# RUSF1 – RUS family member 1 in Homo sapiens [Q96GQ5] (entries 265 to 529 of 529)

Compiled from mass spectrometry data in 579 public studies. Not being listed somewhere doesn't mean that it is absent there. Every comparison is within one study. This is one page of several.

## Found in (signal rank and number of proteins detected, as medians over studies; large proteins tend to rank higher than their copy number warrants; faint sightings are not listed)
high-grade glioma — no. 3000 of 4600 (1 study)
A431 cells — no. 4000 of 8000 (2 studies, 3600 to 4400)
hESC-derived organoids — no. 3800 of 7200 (1 study)
colon goblet cells — no. 3700 of 6800 (1 study)
LS174T cells — no. 3500 of 6000 (1 study)
EBC-1 cells — no. 3800 of 7100 (1 study)
kidney tubulointerstitium — no. 3700 of 6800 (1 study)
HT-1080 cells — no. 4100 of 8500 (2 studies, 3400 to 4900)
U2OS cells — no. 3700 of 6700 (11 studies, middle half 3000 to 3800)
THP-1 macrophages — no. 3400 of 5600 (4 studies, 2600 to 4000)
acute myeloid leukemia cells — no. 3000 of 4300 (1 study)
left ventricle — no. 3700 of 6700 (2 studies, 3400 to 4000)
SW1990 cells — no. 3800 of 7000 (1 study)
IGROV1 cells — no. 3300 of 5200 (1 study)
neutrophils — no. 3200 of 5000 (1 study)
AMO-1 cells — no. 3300 of 5300 (1 study)
293T cells — no. 4000 of 7600 (1 study)
HL-60 cells — no. 3500 of 5800 (2 studies, 2900 to 4000)
PEO1 cells — no. 3600 of 6300 (1 study)
THP-1 macrophages (Homo sapiens with Vaccinia virus) — no. 3900 of 7200 (1 study)
medulloblastoma tumor — no. 4200 of 8300 (1 study)
SET-2 cells — no. 3500 of 5900 (1 study)
KBM-7 cells — no. 4000 of 7500 (1 study)
SW620 cells — no. 3800 of 6800 (3 studies, 3700 to 4200)
renal proximal tubular epithelial cells — no. 3700 of 6400 (1 study)
foreskin fibroblasts — no. 4000 of 7200 (1 study)
293T cells (Homo sapiens with Severe acute respiratory syndrome coronavirus 2) — no. 4000 of 7600 (1 study)
renal proximal tubular epithelial cells (Homo sapiens with BK polyomavirus) — no. 3700 of 6400 (1 study)
HEK293T cells — no. 3900 of 7200 (8 studies, middle half 3500 to 5100)
HEL cells — no. 3400 of 5500 (1 study)
HT-29 cells — no. 4200 of 8300 (4 studies, 1600 to 4500)
myocardium — no. 3600 of 6000 (1 study)
skull — no. 3400 of 5100 (1 study)
induced pluripotent stem cells — no. 4100 of 7700 (7 studies, 3600 to 5000)
CD4+ T cells — no. 4100 of 7700 (2 studies, 2900 to 5300)
neurons — no. 3600 of 5800 (1 study)
iPSC-derived astrocytes (Homo sapiens with JC polyomavirus) — no. 4100 of 7600 (1 study)
GAMG cells — no. 4000 of 7000 (2 studies, 3600 to 4300)
SK-MEL-28 cells — no. 5000 of 11000 (1 study)
pelvis bone marrow — no. 3500 of 5500 (1 study)
OE33 cells — no. 3600 of 5500 (1 study)
liver endothelial cells — no. 4400 of 8400 (1 study)
Huh7 cells — no. 4200 of 7500 (8 studies, middle half 3300 to 5600)
Panc-1 cells — no. 4200 of 7500 (4 studies, 3700 to 4600)
ES-2 cells — no. 3400 of 4800 (1 study)
HCCLM3 cells — no. 3700 of 5800 (1 study)
Merkel cell carcinoma xenograft tumor (Homo sapiens with Mus musculus) — no. 5000 of 11000 (1 study)
U-87 MG cells — no. 4200 of 7400 (3 studies, 1100 to 4200)
MDA-MB-468 cells — no. 4600 of 8800 (2 studies, 4400 to 4700)
colon organoids — no. 4200 of 7500 (1 study)
KCNR cells — no. 4600 of 8700 (1 study)
1321N1 cells — no. 5100 of 11000 (1 study)
testis — no. 3700 of 5700 (1 study)
HaCaT cells — no. 4500 of 8400 (3 studies, 4300 to 5000)
pancreatic cancer cells — no. 3900 of 6300 (3 studies, 2800 to 4300)
peripheral blood mononuclear cells — no. 3900 of 6100 (4 studies, 1900 to 4300)
Ramos cells — no. 4100 of 6700 (2 studies, 3700 to 4500)
K029A cells — no. 4000 of 6600 (1 study)
SNU-423 cells — no. 4000 of 6600 (1 study)
A549 cells (Homo sapiens with Influenza B virus) — no. 3600 of 5300 (1 study)
OV81.2 cells — no. 4200 of 7200 (1 study)
HFFF-TERT fibroblasts (Homo sapiens with human cytomegalovirus) — no. 3800 of 5800 (1 study)
T-ALL cells — no. 4300 of 7500 (1 study)
DAOY cells — no. 4200 of 7000 (1 study)
1BR3-hTERT cells — no. 4300 of 7400 (1 study)
MD55A3 cells — no. 4400 of 7700 (1 study)
HUVEC — no. 4600 of 8500 (3 studies, 4000 to 5000)
ME-1 cells — no. 3800 of 5800 (1 study)
BJ-5ta cells — no. 4100 of 6400 (1 study)
pelvis — no. 3700 of 5400 (1 study)
patient-derived tumoroids — no. 4100 of 6600 (1 study)
cholangiocytes — no. 4400 of 7500 (1 study)
Mast97 cells — no. 4700 of 8700 (1 study)
AsPC-1 cells — no. 4200 of 6700 (1 study)
Hep3B2.1-7 cells — no. 4100 of 6600 (1 study)
DLD-1 cells — no. 4800 of 8900 (3 studies, 3000 to 5900)
H1299 cells — no. 4400 of 7500 (2 studies, 4100 to 4800)
fibroblasts (Homo sapiens with Murine respirovirus) — no. 4400 of 7300 (1 study)
double-positive cells — no. 3900 of 5800 (1 study)
OPM-2 cells — no. 4600 of 8100 (1 study)
liver sinusoidal endothelial cells — no. 4200 of 6800 (1 study)
iPSC-derived cardiac cells — no. 4300 of 6800 (1 study)
hTERT RPE-1 cells — no. 4600 of 7800 (2 studies, 4400 to 4700)
SUM159PT cells — no. 3900 of 5600 (5 studies, 3300 to 4300)
HEK293 cells — no. 4400 of 7200 (15 studies, middle half 3900 to 5300)
MCF10A cells — no. 4500 of 7400 (3 studies, 3400 to 4800)
blood outgrowth endothelial cells — no. 4800 of 8300 (1 study)
OECM-1 cells — no. 4300 of 6700 (1 study)
SaOS-2 cells — no. 4400 of 7000 (1 study)
lymphoma cell lines — no. 5100 of 9100 (1 study)
HaCaT cells (Homo sapiens with Human alphaherpesvirus 1) — no. 4300 of 6600 (1 study)
RC-K8 cells — no. 4700 of 7800 (1 study)
MAST109 cells — no. 5000 of 8700 (1 study)
lung endothelial cells — no. 4900 of 8500 (1 study)
LP-1 cells — no. 4800 of 8100 (1 study)
CD34+ hematopoietic stem/progenitor cells — no. 4400 of 7000 (1 study)
RKO cells — no. 4100 of 5900 (1 study)
VCaP cells — no. 4200 of 6300 (2 studies, 3500 to 4900)
MM6 cells — no. 4100 of 5900 (1 study)
embryonic stem cells — no. 4900 of 8400 (2 studies, 4300 to 5600)
SK-MEL-147 cells — no. 4800 of 8000 (1 study)
NCI-H1975 cells — no. 4800 of 7900 (1 study)
HFFF-TERT fibroblasts (Homo sapiens with Human betaherpesvirus 5) — no. 4200 of 6200 (1 study)
aortic endothelial cells — no. 5100 of 8600 (1 study)
brain endothelial cells — no. 5000 of 8500 (1 study)
kidney endothelial cells — no. 5100 of 8500 (1 study)
HFFF2 cells — no. 4500 of 6700 (1 study)
LNCaP AI cells — no. 4600 of 6700 (1 study)
Flp-In T-REx 293 cells — no. 5100 of 8300 (1 study)
cancer cell lines — no. 4600 of 6600 (1 study)
cardiac endothelial cells — no. 5200 of 8400 (1 study)
endothelial colony forming cells — no. 5400 of 8300 (1 study)
BLM cells — no. 5200 of 7700 (1 study)
trophectoderm-like cells — no. 5500 of 8600 (1 study)
COR-L24 cells — no. 5400 of 8500 (1 study)
embryoid bodies — no. 5000 of 7200 (1 study)
T-REx-293 cells — no. 5600 of 8900 (1 study)
mammary xenograft tumor (Homo sapiens with Mus musculus) — no. 5400 of 8100 (1 study)

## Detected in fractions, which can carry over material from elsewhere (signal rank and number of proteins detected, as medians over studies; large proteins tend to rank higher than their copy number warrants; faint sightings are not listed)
HEK293T cells, SEC61b-positive ER membrane vesicles — no. 120 of 1700 (1 study)
metastatic melanoma tissue, extracellular vesicles — no. 340 of 6000 (1 study)
HEK293T cells, REEP5-positive ER membrane vesicles — no. 400 of 3700 (1 study)
retinal pigment epithelium, mitochondria-enriched fraction — no. 470 of 4100 (1 study)
myeloma plasma cells, cell surface — no. 510 of 2000 (1 study)
lung adenocarcinoma cell lines, membranes — no. 540 of 2200 (1 study)
lung, extracellular vesicles — no. 490 of 1800 (1 study)
neuroblastoma xenograft, plasma membrane — no. 800 of 4300 (1 study)
HEK293T cells, microsomes — no. 1100 of 5600 (1 study)
K562 cells, mitochondria — no. 830 of 3100 (1 study)
NB-EBC1 cells, plasma membrane — no. 1100 of 5000 (1 study)
NLF cells, plasma membrane — no. 1300 of 4300 (1 study)
SH-SY5Y cells, plasma membrane — no. 1300 of 4600 (1 study)
cerebral cortex, microvessels — no. 1700 of 6100 (1 study)

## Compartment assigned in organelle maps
endoplasmic reticulum — Flp-In 293 cells, MRC-5 cells, fibroblasts, U2OS cells, HEK293 cells, SGBS adipocytes, THP-1 cells, iNeurons, A549 cells

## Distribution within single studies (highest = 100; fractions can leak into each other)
HCC70 cells 100, HCC1937 cells 77, SK-BR-3 cells 75, HCC1569 cells 63, down to LCC2 cells 46
HCC1419 cells 100, HCC38 cells 64, T47D cells 60, BT-20 cells 57, down to CAL-51 cells 40
hepatocytes 100, hepatic stellate cells 33, Kupffer cells 19, liver sinusoidal endothelial cells 7
HL-60 cells 100, SET-2 cells 65, U-937 cells 56, ME-1 cells 51, down to THP-1 cells 16
SK-MEL-3 cells 100, RPMI-7951 cells 70, SH-4 cells 65, SK-MEL-1 cells 61, down to G-361 cells 36
TT cells 100, SU.86.86 cells 74, KYSE-270 cells 48, COR-L24 cells 16
SK-N-AS cells 100, Jurkat cells 69, CAL-33 cells 40, HEK293T cells 13
SNU-182 cells 100, SNU-387 cells 16, PLC/PRF/5 cells 12, HepG2 cells 10, down to PH5CH hepatocytes 2
Jurkat cells 100, SK-MEL-2 cells 84, MCF7 cells 72, A431 cells 60, down to BLM cells 34
SNU-182 cells 100, SNU-387 cells 16, PLC/PRF/5 cells 12, HepG2 cells 10, down to PH5CH cells 2
astrocytes 100, GIN31 cells 81, GIN28 cells 66, GIN8 cells 44
KURAMOCHI cells 100, OVSAHO cells 92, SK-OV-3 cells 86, A2780 cells 70, down to ES-2 cells 38
NOMO-1 cells 100, MOLM-16 cells 92, K562 cells 46
fractions of HEK293T cells: REEP5-positive ER membrane vesicles 100, microsomes 9, whole 4
fractions of HEK293T cells: SEC61b-positive ER membrane vesicles 100, microsomes 13, whole 4
fractions of MDA-MB-231 cells: large extracellular vesicles 100, blebbisomes 68, motile vesicles 64, small extracellular vesicles 21

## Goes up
human 22Rv1 prostate cancer cells vs human RWPE-1 benign prostate epithelial cells; 22Rv1 prostate cancer cells vs benign RWPE-1 cells, both in MEM: 2.2x (n=3)
human ASC/TERT1 adipose-derived mesenchymal stem cells carrying an empty vector; osteogenic induction for 14 days vs growth medium (day 0), mock control cells: 2.1x (n=3)
surgically resected breast tissue from patients with triple-negative breast cancer; triple-negative breast tumor vs matched adjacent non-tumor tissue: 1.6x (n=9)
human cerebral organoids derived from stem cells; day 25 vs day 0 of differentiation: 1.4x (n=4)
human cerebral organoids derived from stem cells; day 70 vs day 0 of differentiation: 1.6x (n=4)
human cerebral organoids derived from stem cells; day 120 vs day 0 of differentiation: 1.6x (n=4)
10-week cortical organoids differentiated from human induced pluripotent stem cells vs human induced pluripotent stem cells (UCLiOO017-A-1 line); cortical organoids (IDMA medium) vs undifferentiated iPSCs: 9.9x (n=3)
10-week cortical organoids differentiated from human induced pluripotent stem cells vs human induced pluripotent stem cells (UCLiOO017-A-1 line); cortical organoids (BrainPhys medium) vs undifferentiated iPSCs: 11x (n=3)
cultured human cells (FamC set); Torin plus ATR inhibitor vs Torin alone: 1.5x (n=4)
cultured human cells (FamB set); Torin plus ATR inhibitor vs Torin alone: 1.4x (n=4)
human neural stem cells differentiated in culture for 14 days vs human neural stem cells in culture; 14 days of differentiation (PBS) vs undifferentiated: 1.8x (n=3)
human neocortex-derived neuroepithelial stem cell cultures; 120 days of differentiation vs undifferentiated stem cells: 2x (n=2)
human HEK cells with inducible His-tagged SPG7; doxycycline-induced SPG7 E409Q vs uninduced (DMSO): 1.6x (n=5)
human HEK293T cells; DMAC1 knockout vs wild type: 2.1x (n=3)
human HEK293T cells; NDUFB3 knockout vs wild type: 1.7x (n=3)
human HT-1080 fibrosarcoma cells; RSL3 vs vehicle (DMSO): 1.3x (n=3)
human HT-1080 cells; PSTK knockout vs wild type: 1.5x (n=5)
induced hepatocytes differentiated from human iPSCs in culture vs human induced pluripotent stem cells; induced hepatocytes vs iPSCs, both control: 3.6x (n=5)
human hiPSC-derived Ngn2-induced neurons vs human hiPSCs; Ngn2-induced neurons (18 days) vs hiPSCs: 9.5x (n=2)
H9 human embryonic stem cells differentiating into induced neurons by NGN2 induction; day 1 vs day 0 of neuronal differentiation: 1.3x (n=2)
H9 human embryonic stem cells differentiating into induced neurons by NGN2 induction; day 2 vs day 0 of neuronal differentiation: 1.7x (n=2)
H9 human embryonic stem cells differentiating into induced neurons by NGN2 induction; day 4 vs day 0 of neuronal differentiation: 1.7x (n=2)
H9 human embryonic stem cells differentiating into induced neurons by NGN2 induction; day 6 vs day 0 of neuronal differentiation: 1.8x (n=2); this study has 3 more such comparisons
human H9 embryonic stem cell-derived induced neurons at day 20 of differentiation; ATG12 knockout vs wild type: 1.4x (n=4)
human iPSC-derived cells carrying doxycycline-inducible NGN2, cultured feeder-free; day 7 of neuronal induction vs undifferentiated iPSCs: 3x (n=3)
human iPSC-derived cells carrying doxycycline-inducible NGN2, cultured feeder-free; day 14 of neuronal induction vs undifferentiated iPSCs: 3.9x (n=3)
human iPSC-derived cardiomyocytes; day 60 vs day 5 of maturation, wild type: 3x (n=3)
human iPSC-derived cardiomyocytes; day 60 vs day 5 of maturation, cTnC D65A mutant: 5.8x (n=3)
human induced pluripotent stem cells differentiated into keratinocytes in culture; day 17 of differentiation vs day 0: 2.2x (n=5)
human KOLF2.1J iPSCs differentiated into neurons in culture; day 10 of neuronal differentiation vs undifferentiated iPSCs: 2.9x (n=5)
human KOLF2.1J iPSCs differentiated into neurons in culture; day 14 of neuronal differentiation vs undifferentiated iPSCs: 4x (n=5)
human KOLF2.1J iPSCs differentiated into neurons in culture; day 21 of neuronal differentiation vs undifferentiated iPSCs: 5.2x (n=5)
human KOLF2.1J iPSCs differentiated into neurons in culture; day 28 of neuronal differentiation vs undifferentiated iPSCs: 2.4x (n=5)
human K562 cells with SNORD91A gene inactivated; PMA vs untreated, in SNORD91A-inactivated cells: 2x (n=4)
immortalized human KM155C25 skeletal muscle satellite cells; differentiation day 3 (72 h) vs proliferating myoblasts (day -1): 1.3x (n=3)
immortalized human KM155C25 skeletal muscle satellite cells; differentiation day 4 (96 h) vs proliferating myoblasts (day -1): 1.4x (n=3)
human LNCaP prostate cancer cells vs human RWPE-1 benign prostate epithelial cells; LNCaP prostate cancer cells vs benign RWPE-1 cells, both in MEM: 1.7x (n=3)
human LNCaP cells grown in charcoal-stripped serum medium; 10 nM R1881 vs ethanol vehicle: 1.8x (n=3)
human LNCaP cells; compound T (48 h) vs DMSO: 1.7x (n=3)
human LUHMES cells differentiated towards neurons in culture; day 15 of differentiation vs day 0, wild type: 6.9x (n=3)
human MCF10A cells; TGF-β1 (10 days) vs untreated: 1.4x (n=2)
human MCF-7 breast cancer cells FACS-sorted from 3D spheroids; co-culture with neural progenitor cells vs spheroids alone: 1.4x (n=4)
human OCI-Ly8 diffuse large B cell lymphoma cells; DOT1L inhibitor plus EZH2 inhibitor vs DMSO: 1.7x (n=4)
human pancreatic ductal adenocarcinoma cells; JWJ-01-306 (5 days) vs DMSO: 1.7x (n=3)
human pancreatic ductal adenocarcinoma cells; sotorasib plus JWJ-01-306 vs sotorasib alone (5 days): 1.5x (n=3)
human PaTu-8902 pancreatic cancer cells; 500 nM brequinar (7 days) vs DMSO: 1.3x (n=3)
human PaTu-8902 pancreatic cancer cells; 5 uM brequinar (7 days) vs DMSO: 1.5x (n=3)
human PaTu-8988T pancreatic cancer cells; 5 uM brequinar (24 h) vs DMSO: 1.3x (n=3)
human PC3 prostate cancer cells vs human RWPE-1 benign prostate epithelial cells; PC3 prostate cancer cells vs benign RWPE-1 cells, both in MEM: 2.7x (n=3)
human PC3 cells; compound T (48 h) vs DMSO: 1.7x (n=3)
human RD-ES Ewing sarcoma cells with doxycycline-inducible EWSR1-FLI1 shRNA; doxycycline-induced EWSR1-FLI1 knockdown vs untreated: 1.5x (n=3)
human ReNcell neural stem cells differentiated into neurons; day 8 vs day 0 of neuronal induction, 2D culture: 1.9x (n=2)
human ReNcell neural stem cells differentiated into neurons; day 18 vs day 0 of neuronal induction, 2D culture: 2.1x (n=2)
human ReNcell neural stem cells differentiated into neurons; day 8 vs day 0 of neuronal induction, 3D culture: 1.4x (n=2)
human ReNcell neural stem cells differentiated into neurons; day 18 vs day 0 of neuronal induction, 3D culture: 1.7x (n=2)
human SH-SY5Y neuroblastoma cells; retinoic acid (7 days) vs vehicle: 1.7x (n=3)
human SH-SY5Y neuroblastoma cells; retinoic acid in 10% FBS for 6 days vs undifferentiated: 3.5x (n=3)
human SH-SY5Y neuroblastoma cells; retinoic acid then retinoic acid plus TPA in 10% FBS for 6 days vs undifferentiated: 4.4x (n=3)
human SH-SY5Y neuroblastoma cells; retinoic acid in 3% FBS for 6 days vs undifferentiated: 2x (n=3)
human SH-SY5Y neuroblastoma cells; retinoic acid then retinoic acid plus TPA in 3% FBS for 6 days vs undifferentiated: 2.5x (n=3)
human SH-SY5Y neuroblastoma cells; differentiation for 10 days vs undifferentiated, wild type: 2x (n=3)
human SW1222 colorectal cancer cells; hypoxia vs normoxia, both at pH 6.4: 2.3x (n=3)
human SW1222 colorectal cancer cells; acidic pH 6.4 vs pH 7.4, both in hypoxia: 2.1x (n=3)
human naive pluripotent stem cells differentiated in 2D culture toward trophectoderm; 2% DMSO vs N2B27 medium without DMSO: 1.7x
human U937 promonocytic cells; DON vs untreated: 1.4x (n=3)
human U937 promonocytic cells; DON plus prostratin vs untreated: 1.4x (n=3)

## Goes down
human A549 cells; NS1 G184R vs NS1 G184 virus (F103/M106 background): 1.6x (n=6)
primary B cells isolated from human peripheral blood and cultured; EBV infection (2 days) vs uninfected: 1.6x (n=3)
primary B cells isolated from human peripheral blood and cultured; EBV infection (4 days) vs uninfected: 2x (n=3)
primary B cells isolated from human peripheral blood and cultured; EBV infection (7 days) vs uninfected: 2.1x (n=3)
primary B cells isolated from human peripheral blood and cultured; EBV infection (14 days) vs uninfected: 1.6x (n=3)
purified blood neutrophil granulocytes from humans; chronic granulomatous disease vs healthy: 2.5x (n=5)
cultured human cells (FamC set); Torin vs DMSO: 1.4x (n=4)
secreted proteins in conditioned medium of cultured human cells; STM METTL3 inhibitor vs DMSO: 1.3x (n=4)
microdissected parenchymal regions of pancreas from pancreatic ductal adenocarcinoma patients; neoplastic parenchyma vs histologically healthy acinar parenchyma: 3.2x (n=9)
human HCT116 cells; indisulam (24 h) vs DMSO: 1.9x (n=6)
human HEK293 cells grown on galactose medium; HA-tagged Orf9b expression vs mock, in wild-type cells: quantified only in WT mock (n=4)
immature hepatocytes (day 16 of differentiation) derived from human embryonic stem cells; HNF4A DNA-binding domain deletion vs wild type, at day 16: quantified only in Day 16 WT (n=4)
human HT-29 colorectal adenocarcinoma cells; 25 µM mitragynine (24 h) vs DMSO vehicle: 2.5x (n=5)
human HT-29 colorectal adenocarcinoma cells; 50 µM mitragynine (24 h) vs DMSO vehicle: 1.8x (n=5)
human induced pluripotent stem cells differentiated into keratinocytes in culture; passage 0 vs day 17 of differentiation: 1.8x (n=5)
human LN-229 glioblastoma cells stably expressing shRNA; HOTAIRM1 shRNA knockdown vs non-target shRNA: 2.2x (n=4)
human MCF7 breast cancer cells; long-term estrogen-deprived (LTED) vs parental, both serum-starved and unstimulated: 1.8x (n=3)
formalin-fixed paraffin-embedded pancreas tissue from people; acinar cell carcinoma vs normal: 2x (n=9)
formalin-fixed paraffin-embedded pancreas tissue from people; pancreatoblastoma vs normal: 3.3x (n=9)
formalin-fixed paraffin-embedded pancreas tissue from people; pancreatic ductal adenocarcinoma vs normal: 2.4x (n=9)
neurons differentiated from human pluripotent stem cells; fragile X syndrome vs control: quantified only in Control (n=4)
human PSN1 pancreatic cancer cells; JNJ-64619178 plus indisulam (96 h) vs DMSO: 2.5x (n=8)
human induced pluripotent stem cell-derived retinal pigment epithelium monolayers; 48 h after enzymatic dissociation vs undissociated monolayer: 1.4x (n=3)
in vitro differentiated human SGBS adipocytes; 10 µM TCBPA vs DMSO (8 days): 1.6x (n=4)
human SW620 colorectal adenocarcinoma cells vs human SW480 colorectal adenocarcinoma cells; SW620 vs SW480 cells: 1.3x (n=3)

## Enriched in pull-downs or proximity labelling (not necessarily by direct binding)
anti-FLAG pull-downs from human HaCaT keratinocytes expressing FLAG-tagged dengue virus envelope protein; wild-type envelope pull-down vs control pull-down: 3.4x (n=3)
anti-FLAG pull-downs from human HaCaT keratinocytes expressing FLAG-tagged dengue virus envelope protein; E273T envelope pull-down vs control pull-down: 5.3x (n=3)
StrepTactin pull-downs from doxycycline-induced human HEK 293 cells overexpressing a Strep-HA-tagged bait; SLC4A2 pull-down vs GFP alone: quantified only in SLC4A2 (n=2)
anti-FLAG pull-downs from human HEK293T cells co-expressing PLD3 and FICD; PLD3-FLAG pull-down vs untagged PLD3 control: quantified only in PLD3-FLAG bait (n=3)
streptavidin pull-downs from ER membrane fractions of human HEK293T cells treated with oleic acid; TurboID-TMEM120A vs TurboID-NES: 5.7x (n=3)
WEL028 probe streptavidin pull-downs from human HL-60 cells differentiated towards macrophages with PMA (16 nM, 48 h); WEL028 (1 µM, 48 h) probe pull-down vs DMSO vehicle, FES S700C knock-in: quantified only in S700C WEL028 (n=3)
anti-FLAG pull-downs from human Huh7 cells expressing FLAG-tagged dengue virus envelope protein; wild-type envelope pull-down vs control pull-down: 11x (n=3)
anti-FLAG pull-downs from human Huh7 cells expressing FLAG-tagged dengue virus envelope protein; E273T envelope pull-down vs control pull-down: 12x (n=3)
streptavidin pull-downs from human cells with doxycycline-induced NRAS Q61R expression after 14 days of senescence induction; 673A-MA probe pull-down vs DMSO no-probe control: 7.7x (n=4)
streptavidin-enriched proteins from human SJSA-1 cells photo-crosslinked with clickable probes; probe 1 vs Navtemadlin alone without probe: quantified only in Probe 1 (n=4)
streptavidin-enriched proteins from human SJSA-1 cells photo-crosslinked with clickable probes; probe 2 vs Navtemadlin alone without probe: quantified only in Probe 2 (n=4)
biotin-azide Neutravidin pull-downs of photo-crosslinked probe-labelled proteins from human SJSA-1 cells; OB-b3 probe (1 µM) vs null probe (20 µM): quantified only in OB-b3 probe (n=4)
biotin-azide Neutravidin pull-downs of photo-crosslinked probe-labelled proteins from human SJSA-1 cells; OP-1 probe (10 µM) vs null probe (20 µM): quantified only in OP-1 probe (n=4)
streptavidin-type (NeutrAvidin) enrichment of probe-labelled proteins from human SJSA-1 cells; OB-b3 probe vs parent compound OB-b alone: quantified only in probe (n=4)

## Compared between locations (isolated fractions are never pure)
extracellular vesicles isolated by density gradient from postmortem brain tissue of individuals with Alzheimer's disease; density fraction 4 (endo-lysosomal-enriched EVs) vs fraction 1 (plasma membrane-enriched EVs): 2.5x higher (n=8)
laser-microdissected epithelial cells from human fallopian tube lesions and high-grade serous carcinoma; FOXJ1-positive vs FOXJ1-negative epithelium: 2x lower (n=25)
human HEK293T cells expressing cleavable epitope-tagged REEP5; microsomes vs cell lysate: 2x higher (n=3)
human HEK293T cells expressing cleavable epitope-tagged SEC61b; microsomes vs cell lysate: 2.6x higher (n=3)
Homo sapiens; HepG2 cells vs PH5CH hepatocytes: 3.9x higher (n=3)
Homo sapiens; HLE cells vs PH5CH hepatocytes: 3x higher (n=3)
Homo sapiens; KURAMOCHI vs CAOV3 cells: 1.5x higher (n=6)
Homo sapiens; liver sinusoidal endothelial cells vs hepatocytes: 13x lower (n=3)
extracellular vesicles from human MDA-MB-231 breast cancer cells; MoVes vs small EVs: 3.2x higher (n=3)
Homo sapiens; ductal organoids vs exocrine tissue: 3.6x lower (n=2)
Homo sapiens; fibroblast-like synoviocytes vs mesenchymal stromal cells: 4.2x lower (n=5)